Integrator complex subunit 10 (INTS10) in Chlorocebus sabaeus

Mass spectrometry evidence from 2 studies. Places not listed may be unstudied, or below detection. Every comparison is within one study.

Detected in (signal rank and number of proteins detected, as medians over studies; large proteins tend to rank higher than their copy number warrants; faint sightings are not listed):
COS-7 cells — #3900 of 7900 (1 study)
Vero E6 cells (Chlorocebus sabaeus with Severe acute respiratory syndrome coronavirus 2) — #3900 of 6100 (1 study)
Vero E6 cells — #4000 of 6100 (1 study)